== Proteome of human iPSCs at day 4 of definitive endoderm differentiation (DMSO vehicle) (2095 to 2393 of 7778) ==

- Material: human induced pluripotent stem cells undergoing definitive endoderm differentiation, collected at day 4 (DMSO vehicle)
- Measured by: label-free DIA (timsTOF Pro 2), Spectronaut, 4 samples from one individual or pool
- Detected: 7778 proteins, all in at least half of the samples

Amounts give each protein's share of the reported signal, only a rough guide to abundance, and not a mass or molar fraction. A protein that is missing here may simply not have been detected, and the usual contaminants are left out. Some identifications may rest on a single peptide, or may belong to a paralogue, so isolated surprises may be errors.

2095. PES1 [O00541] | 79 ppm
2096. TMOD1 [P28289] | 79 ppm
2097. AK1 [P00568] | 79 ppm
2098. NT5DC2 [Q9H857] | 79 ppm
2099. TMEM263 [Q8WUH6] | 79 ppm
2100. DOCK7 [Q96N67] | 79 ppm
2101. GOSR2 [O14653] | 79 ppm
2102. CAB39 [Q9Y376] | 79 ppm
2103. CHCHD3 [Q9NX63] | 79 ppm
2104. PRTFDC1 [Q9NRG1] | 79 ppm
2105. ATP5MJ [P56378] | 78 ppm
2106. CHMP4B [Q9H444] | 78 ppm
2107. MRPL39 [Q9NYK5] | 78 ppm
2108. PPM1B [O75688] | 78 ppm
2109. UBA6 [A0AVT1] | 78 ppm
2110. LRRK2 [Q5S007] | 78 ppm
2111. ATXN2 [Q99700] | 78 ppm
2112. KCTD15 [Q96SI1] | 78 ppm
2113. CFAP47 [Q6ZTR5] | 78 ppm
2114. NTPCR [Q9BSD7] | 78 ppm
2115. SKIC8 [Q9GZS3] | 78 ppm
2116. WASHC5 [Q12768] | 78 ppm
2117. SEC24B [O95487] | 78 ppm
2118. CLPP [Q16740] | 78 ppm
2119. P3H1 [Q32P28] | 78 ppm
2120. ABRAXAS1 [Q6UWZ7] | 78 ppm
2121. RHOT2 [Q8IXI1] | 78 ppm
2122. ALG11 [Q2TAA5] | 78 ppm
2123. SCRN1 [Q12765] | 78 ppm
2124. HIBADH [P31937] | 78 ppm
2125. POLR2A [P24928] | 78 ppm
2126. FNBP4 [Q8N3X1] | 78 ppm
2127. ABHD6 [Q9BV23] | 78 ppm
2128. ANKS1B [Q7Z6G8] | 78 ppm
2129. MSI1 [O43347] | 78 ppm
2130. LIG1 [P18858] | 78 ppm
2131. ATP6AP2 [O75787] | 78 ppm
2132. LEMD3 [Q9Y2U8] | 78 ppm
2133. UBE2D3 [P61077] | 78 ppm
2134. HIBCH [Q6NVY1] | 78 ppm
2135. IRF3 [Q14653] | 78 ppm
2136. CSTF1 [Q05048] | 77 ppm
2137. SMIM20 [Q8N5G0] | 77 ppm
2138. GUF1 [Q8N442] | 77 ppm
2139. SMAD2 [Q15796] | 77 ppm
2140. NCAPD2 [Q15021] | 77 ppm
2141. GJA1 [P17302] | 77 ppm
2142. SLC25A22 [Q9H936] | 77 ppm
2143. FAR1 [Q8WVX9] | 77 ppm
2144. MCRIP1 [C9JLW8] | 77 ppm
2145. PRIM2 [P49643] | 77 ppm
2146. RALB [P11234] | 77 ppm
2147. IMP3 [Q9NV31] | 77 ppm
2148. METTL26 [Q96S19] | 77 ppm
2149. PRPF4 [O43172] | 77 ppm
2150. YBX2 [Q9Y2T7] | 77 ppm, seen in 3 of 4
2151. GGA2 [Q9UJY4] | 77 ppm
2152. CLASP2 [O75122] | 77 ppm
2153. ATP13A1 [Q9HD20] | 77 ppm
2154. NDUFA2 [O43678] | 77 ppm
2155. SEC22B [O75396] | 77 ppm
2156. GSTZ1 [O43708] | 77 ppm
2157. DCC [P43146] | 77 ppm
2158. NUP160 [Q12769] | 77 ppm
2159. CIAO1 [O76071] | 77 ppm
2160. HINT2 [Q9BX68] | 77 ppm
2161. SKIC2 [Q15477] | 77 ppm
2162. ATP6V0C [P27449] | 77 ppm
2163. NUP85 [Q9BW27] | 77 ppm
2164. CTNNA2 [P26232] | 77 ppm
2165. KRT87P [A6NCN2] | 76 ppm
2166. APLP2 [Q06481] | 76 ppm
2167. XPOT [O43592] | 76 ppm
2168. ZRANB2 [O95218] | 76 ppm
2169. MRPL43 [Q8N983] | 76 ppm
2170. POLD3 [Q15054] | 76 ppm
2171. RALA [P11233] | 76 ppm
2172. NDUFA11 [Q86Y39] | 76 ppm
2173. SPOUT1 [Q5T280] | 76 ppm
2174. ASS1 [P00966] | 76 ppm
2175. DDX54 [Q8TDD1] | 76 ppm
2176. LYAR [Q9NX58] | 76 ppm
2177. CDKN2AIP [Q9NXV6] | 76 ppm
2178. TP53BP2 [Q13625] | 76 ppm
2179. PPP1R7 [Q15435] | 76 ppm
2180. NDUFAF2 [Q8N183] | 76 ppm
2181. FBN2 [P35556] | 76 ppm
2182. NDUFA6 [P56556] | 76 ppm
2183. METTL13 [Q8N6R0] | 76 ppm
2184. CPS1 [P31327] | 76 ppm
2185. NUCB1 [Q02818] | 75 ppm
2186. DBNL [Q9UJU6] | 75 ppm
2187. ZFAND1 [Q8TCF1] | 75 ppm
2188. SCAI [Q8N9R8] | 75 ppm
2189. TCF25 [Q9BQ70] | 75 ppm
2190. FAM136A [Q96C01] | 75 ppm
2191. THOP1 [P52888] | 75 ppm
2192. RBFOX2 [O43251] | 75 ppm
2193. SNX27 [Q96L92] | 75 ppm
2194. TRMT10C [Q7L0Y3] | 75 ppm
2195. ELOC [Q15369] | 75 ppm
2196. MEX3B [Q6ZN04] | 75 ppm
2197. LSM12 [Q3MHD2] | 75 ppm
2198. SFXN2 [Q96NB2] | 75 ppm
2199. GTF2B [Q00403] | 75 ppm
2200. FBLN1 [P23142] | 75 ppm
2201. TMED7 [Q9Y3B3] | 75 ppm
2202. ARF5 [P84085] | 75 ppm
2203. PTK2 [Q05397] | 75 ppm
2204. RRP15 [Q9Y3B9] | 75 ppm
2205. SALL2 [Q9Y467] | 75 ppm
2206. GNL1 [P36915] | 75 ppm
2207. ATG3 [Q9NT62] | 75 ppm
2208. CLASP1 [Q7Z460] | 75 ppm
2209. GNA11 [P29992] | 74 ppm
2210. IMPA2 [O14732] | 74 ppm
2211. SEC61A1 [P61619] | 74 ppm
2212. ATF7IP [Q6VMQ6] | 74 ppm
2213. ATAD3B [Q5T9A4] | 74 ppm
2214. COL4A3 [Q01955] | 74 ppm
2215. ARFIP1 [P53367] | 74 ppm
2216. TBRG4 [Q969Z0] | 74 ppm
2217. CSRP1 [P21291] | 74 ppm
2218. CREBBP [Q92793] | 74 ppm
2219. LUZP1 [Q86V48] | 74 ppm
2220. MRPL45 [Q9BRJ2] | 74 ppm
2221. DHRS7B [Q6IAN0] | 74 ppm
2222. CPPED1 [Q9BRF8] | 74 ppm
2223. MRPL37 [Q9BZE1] | 74 ppm
2224. ADAM10 [O14672] | 74 ppm
2225. MMS19 [Q96T76] | 74 ppm
2226. ISCA1 [Q9BUE6] | 74 ppm
2227. PPFIA1 [Q13136] | 74 ppm
2228. CLUH [O75153] | 74 ppm
2229. NUDT4B [A0A024RBG1] | 74 ppm
2230. GNS [P15586] | 74 ppm
2231. RRP12 [Q5JTH9] | 74 ppm
2232. GTF2F2 [P13984] | 74 ppm
2233. DNAJC11 [Q9NVH1] | 74 ppm
2234. RIF1 [Q5UIP0] | 74 ppm
2235. MAD2L1 [Q13257] | 74 ppm
2236. TRMT6 [Q9UJA5] | 74 ppm
2237. MRPL18 [Q9H0U6] | 74 ppm
2238. MRPS7 [Q9Y2R9] | 74 ppm
2239. RNF126 [Q9BV68] | 74 ppm
2240. ATP6V1D [Q9Y5K8] | 74 ppm
2241. GLS [O94925] | 74 ppm
2242. CBFB [Q13951] | 74 ppm
2243. VKORC1 [Q9BQB6] | 73 ppm
2244. COL6A2 [P12110] | 73 ppm
2245. GYG1 [P46976] | 73 ppm
2246. REXO2 [Q9Y3B8] | 73 ppm
2247. VTA1 [Q9NP79] | 73 ppm
2248. EI24 [O14681] | 73 ppm
2249. PGAM5 [Q96HS1] | 73 ppm
2250. SEC23B [Q15437] | 73 ppm
2251. ENAH [Q8N8S7] | 73 ppm
2252. PDK1 [Q15118] | 73 ppm
2253. ATOX1 [O00244] | 73 ppm
2254. DLGAP5 [Q15398] | 73 ppm
2255. ERGIC3 [Q9Y282] | 73 ppm
2256. RIC8A [Q9NPQ8] | 73 ppm
2257. TRAF2 [Q12933] | 73 ppm
2258. MRRF [Q96E11] | 73 ppm
2259. RPIA [P49247] | 73 ppm
2260. ARL3 [P36405] | 73 ppm
2261. MTX1 [Q13505] | 73 ppm
2262. PRKAR2B [P31323] | 73 ppm
2263. PPAT [Q06203] | 73 ppm
2264. CNOT9 [Q92600] | 73 ppm
2265. SBDS [Q9Y3A5] | 73 ppm
2266. PRPSAP1 [Q14558] | 73 ppm
2267. ACAA2 [P42765] | 73 ppm
2268. PRKAG1 [P54619] | 73 ppm
2269. ANKFY1 [Q9P2R3] | 73 ppm
2270. SHC1 [P29353] | 73 ppm
2271. GNAI1 [P63096] | 73 ppm
2272. DDX41 [Q9UJV9] | 73 ppm
2273. TMA7 [Q9Y2S6] | 72 ppm
2274. ARHGEF7 [Q14155] | 72 ppm
2275. CHD7 [Q9P2D1] | 72 ppm
2276. FMNL3 [Q8IVF7] | 72 ppm
2277. WDR48 [Q8TAF3] | 72 ppm
2278. JAM3 [Q9BX67] | 72 ppm, seen in 3 of 4
2279. PUM3 [Q15397] | 72 ppm
2280. PKP2 [Q99959] | 72 ppm
2281. COL20A1 [Q9P218] | 72 ppm
2282. LAS1L [Q9Y4W2] | 72 ppm
2283. FNTB [P49356] | 72 ppm
2284. RAD50 [Q92878] | 72 ppm
2285. SRSF10 [O75494] | 72 ppm
2286. MAPK14 [Q16539] | 72 ppm
2287. FYTTD1 [Q96QD9] | 72 ppm
2288. PTPN11 [Q06124] | 72 ppm
2289. ELP3 [Q9H9T3] | 72 ppm
2290. HDAC7 [Q8WUI4] | 72 ppm
2291. RBM10 [P98175] | 72 ppm
2292. BSCL2 [Q96G97] | 72 ppm
2293. TSEN54 [Q7Z6J9] | 72 ppm
2294. PSMB7 [Q99436] | 72 ppm
2295. TMEM123 [Q8N131] | 72 ppm
2296. ASCC2 [Q9H1I8] | 72 ppm
2297. DHX38 [Q92620] | 72 ppm
2298. EED [O75530] | 72 ppm
2299. PTBP3 [O95758] | 72 ppm
2300. MOV10 [Q9HCE1] | 72 ppm
2301. CHMP4A [Q9BY43] | 72 ppm
2302. PPIH [O43447] | 72 ppm
2303. SEC24D [O94855] | 72 ppm
2304. NOP10 [Q9NPE3] | 72 ppm
2305. CYTH2 [Q99418] | 72 ppm
2306. LUC7L [Q9NQ29] | 72 ppm
2307. FMC1 [Q96HJ9] | 71 ppm
2308. PITPNB [P48739] | 71 ppm
2309. NUDCD1 [Q96RS6] | 71 ppm
2310. MAN2A1 [Q16706] | 71 ppm
2311. TMEM214 [Q6NUQ4] | 71 ppm
2312. DHX16 [O60231] | 71 ppm
2313. RNF2 [Q99496] | 71 ppm
2314. CLN6 [Q9NWW5] | 71 ppm
2315. MRPS9 [P82933] | 71 ppm
2316. CCS [O14618] | 71 ppm
2317. ORC2 [Q13416] | 71 ppm
2318. UQCR11 [O14957] | 71 ppm
2319. RTKN [Q9BST9] | 71 ppm
2320. MAP1A [P78559] | 71 ppm
2321. LPCAT3 [Q6P1A2] | 71 ppm
2322. MMP15 [P51511] | 71 ppm
2323. CD81 [P60033] | 71 ppm
2324. SNAPC4 [Q5SXM2] | 71 ppm
2325. WDR12 [Q9GZL7] | 71 ppm
2326. NRP2 [O60462] | 71 ppm
2327. ARHGEF1 [Q92888] | 71 ppm
2328. CUL2 [Q13617] | 71 ppm
2329. POLR2G [P62487] | 71 ppm
2330. UBE3A [Q05086] | 71 ppm
2331. HDHD2 [Q9H0R4] | 71 ppm
2332. SARNP [P82979] | 71 ppm
2333. TM9SF3 [Q9HD45] | 71 ppm
2334. GTF3C4 [Q9UKN8] | 71 ppm
2335. MIA3 [Q5JRA6] | 71 ppm
2336. NPLOC4 [Q8TAT6] | 71 ppm
2337. PAAF1 [Q9BRP4] | 71 ppm
2338. ENDOG [Q14249] | 71 ppm
2339. HEATR1 [Q9H583] | 71 ppm
2340. POLR1D [P0DPB6] | 71 ppm
2341. PPIG [Q13427] | 71 ppm
2342. BUD23 [O43709] | 71 ppm
2343. TPRG1L [Q5T0D9] | 71 ppm
2344. NYNRIN [Q9P2P1] | 71 ppm
2345. U2AF1 [Q01081] | 71 ppm
2346. AP1S2 [P56377] | 71 ppm
2347. TBC1D24 [Q9ULP9] | 71 ppm
2348. GALE [Q14376] | 71 ppm
2349. TRMT112 [Q9UI30] | 70 ppm
2350. CDC34 [P49427] | 70 ppm
2351. RAD23B [P54727] | 70 ppm
2352. RMDN1 [Q96DB5] | 70 ppm
2353. LIG3 [P49916] | 70 ppm
2354. VPS51 [Q9UID3] | 70 ppm
2355. NPR2 [P20594] | 70 ppm
2356. PMPCA [Q10713] | 70 ppm
2357. TBC1D15 [Q8TC07] | 70 ppm
2358. TECR [Q9NZ01] | 70 ppm
2359. RBM8A [Q9Y5S9] | 70 ppm
2360. NDUFB4 [O95168] | 70 ppm
2361. SEC16A [O15027] | 70 ppm
2362. LMCD1 [Q9NZU5] | 70 ppm
2363. DPM1 [O60762] | 70 ppm
2364. CAPN2 [P17655] | 70 ppm
2365. ARID2 [Q68CP9] | 70 ppm
2366. PPME1 [Q9Y570] | 70 ppm
2367. NDUFAF3 [Q9BU61] | 70 ppm
2368. METTL1 [Q9UBP6] | 70 ppm
2369. ARHGAP5 [Q13017] | 70 ppm
2370. DCTN4 [Q9UJW0] | 70 ppm
2371. ELP2 [Q6IA86] | 70 ppm
2372. KIFBP [Q96EK5] | 70 ppm
2373. DHRS7 [Q9Y394] | 70 ppm
2374. GATA6 [Q92908] | 70 ppm
2375. EPPK1 [P58107] | 70 ppm
2376. WBP11 [Q9Y2W2] | 70 ppm
2377. IGBP1 [P78318] | 70 ppm
2378. CXorf38 [Q8TB03] | 70 ppm
2379. CERS4 [Q9HA82] | 70 ppm
2380. HBS1L [Q9Y450] | 70 ppm
2381. GALM [Q96C23] | 70 ppm
2382. PIN4 [Q9Y237] | 70 ppm
2383. CTTNBP2NL [Q9P2B4] | 70 ppm
2384. BRPF3 [Q9ULD4] | 70 ppm
2385. CPNE3 [O75131] | 70 ppm
2386. PARG [Q86W56] | 70 ppm
2387. SMARCAD1 [Q9H4L7] | 70 ppm
2388. ASCC3 [Q8N3C0] | 70 ppm
2389. HPRT1 [P00492] | 69 ppm
2390. HUS1 [O60921] | 69 ppm
2391. MPHOSPH10 [O00566] | 69 ppm
2392. NIN [Q8N4C6] | 69 ppm
2393. UBLCP1 [Q8WVY7] | 69 ppm